## Aldehyde-alcohol dehydrogenase (VC_2033), Vibrio cholerae

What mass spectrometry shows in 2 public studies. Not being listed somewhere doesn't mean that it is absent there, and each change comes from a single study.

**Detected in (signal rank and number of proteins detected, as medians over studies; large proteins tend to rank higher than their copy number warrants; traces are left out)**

cultured cells — rank 89 of 2200 (1 study)

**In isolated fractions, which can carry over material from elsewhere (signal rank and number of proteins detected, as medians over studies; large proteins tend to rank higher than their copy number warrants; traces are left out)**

cultured cells, membranes — rank 130 of 1700 (1 study)

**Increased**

Vibrio cholerae cells | rpoN knockout vs wild type | 1.4-fold (n=4)

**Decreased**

Vibrio cholerae cells | luxO and hapR double knockout vs luxO knockout | 1.3-fold (n=4)
Vibrio cholerae N16961 cells | rpoN knockout vs parent strain | 1.3-fold (n=4)